**Polysaccharide deacetylase (Amuc_1500), Akkermansia muciniphila**

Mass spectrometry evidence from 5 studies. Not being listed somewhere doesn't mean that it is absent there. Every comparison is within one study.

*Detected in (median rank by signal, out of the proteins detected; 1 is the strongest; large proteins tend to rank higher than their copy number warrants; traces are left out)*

• cultured cells: rank 150 of 710 (3 studies, 110 to 220)
• feces (Mus musculus with Bacteroides caecimuris with Akkermansia muciniphila): rank 2200 of 3900 (1 study)

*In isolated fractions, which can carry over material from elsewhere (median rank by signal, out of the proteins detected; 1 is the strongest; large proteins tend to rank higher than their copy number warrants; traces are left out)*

• cultured cells, extracellular vesicles: rank 130 of 1200 (1 study)

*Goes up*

• added Akkermansia muciniphila vs Bacteroides caecimuris alone, in control mice — feces of gnotobiotic mice colonized with Bacteroides caecimuris — quantified only in wild type, +Akkermansia (n=6)
• added Akkermansia muciniphila vs Bacteroides caecimuris alone, in Hsp60-deleted mice — feces of gnotobiotic mice colonized with Bacteroides caecimuris — quantified only in Hsp60 deletion, +Akkermansia (n=6)

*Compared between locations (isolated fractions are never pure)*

• extracellular vesicles vs EV-free supernatant — secreted fractions of Akkermansia muciniphila culture medium — 22-fold higher (n=3)